**Pseudomonas aeruginosa Uncharacterized protein PA3922 (PA3922) [Q9HX91]**

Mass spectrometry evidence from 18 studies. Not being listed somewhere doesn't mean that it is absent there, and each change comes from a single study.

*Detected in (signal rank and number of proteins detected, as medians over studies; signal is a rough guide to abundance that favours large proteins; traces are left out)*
  cultured cells [no. 350 of 2600 (11 studies, middle half 220 to 610)]
  cultured cells (Pseudomonas aeruginosa with Pseudomonas phage WCHPA-P1) [no. 680 of 3400 (1 study)]
  cultured cells (Pseudomonas aeruginosa with Pseudomonas phage phiKZ) [no. 850 of 3000 (2 studies, 360 to 1300)]

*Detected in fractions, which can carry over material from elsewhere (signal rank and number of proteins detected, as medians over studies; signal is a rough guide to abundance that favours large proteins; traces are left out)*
  cultured cells, cell surface [no. 29 of 930 (1 study)]
  cultured cells, culture medium [no. 72 of 400 (2 studies, 42 to 100)]
  cultured cells, membranes [no. 420 of 3600 (1 study)]

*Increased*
  hydrogen peroxide (2 h) vs untreated 2 h control [Pseudomonas aeruginosa clinical isolate LESB58 grown in cation-adjusted Mueller-Hinton broth]: 7.4-fold (n=4)
  carbenicillin (4 h) vs untreated 4 h control [Pseudomonas aeruginosa clinical isolate LESB58 grown in cation-adjusted Mueller-Hinton broth]: 2.1-fold (n=4)

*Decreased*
  oxaborole-resistant mutant 5 vs wild type [Pseudomonas aeruginosa cultured in LB medium to early stationary phase]: 2-fold (n=4)
  oxaborole-resistant mutant 7 vs wild type [Pseudomonas aeruginosa cultured in LB medium to early stationary phase]: 1.9-fold (n=4)
  oxaborole-resistant mutant 10 vs wild type [Pseudomonas aeruginosa cultured in LB medium to early stationary phase]: 2.7-fold (n=4)
  oxaborole-resistant mutant 11 vs wild type [Pseudomonas aeruginosa cultured in LB medium to early stationary phase]: 3.3-fold (n=4)

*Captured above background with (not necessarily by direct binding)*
  DXPS-ABP 1 adduct pull-down vs biotin control [pull-downs from Pseudomonas aeruginosa PAO1 lysate with immobilized DXPS-ABP 1 adducts]: 2.6-fold (n=3, technical repeats)